**mapB – Methionine aminopeptidase 2 in Bacillus subtilis**

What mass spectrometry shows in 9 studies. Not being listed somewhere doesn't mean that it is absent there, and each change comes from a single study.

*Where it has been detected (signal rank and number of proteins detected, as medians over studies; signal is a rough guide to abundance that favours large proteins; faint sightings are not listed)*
• spores and germinating cells — #400 of 1500 (1 study)
• pellicle biofilm — #600 of 2500 (1 study)
• cultured cells — #500 of 1700 (6 studies, 310 to 750)
• spores — #470 of 1300 (1 study)

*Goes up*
• 3% ethanol (60 min) vs untreated — Bacillus subtilis PY79 wild-type cells — 2.3× (n=3)
• 3% ethanol (60 min) vs untreated, in stressosome deletion strain — Bacillus subtilis PY79 cells with clean deletion of rsbRA-rsbS and all other stressosome components — 2.4× (n=3)
• 3% ethanol (60 min) vs untreated, in rsbRA/rsbS stop-codon strain — Bacillus subtilis PY79 cells with stop codons in rsbRA and rsbS and deletion of other stressosome components — 2× (n=3)
• 20 h vs 8 h of biofilm growth — pellicle biofilm of Bacillus subtilis NCIB 3610 — 1.6× (n=3)
• 32 h vs 8 h of biofilm growth — pellicle biofilm of Bacillus subtilis NCIB 3610 — 1.7× (n=3)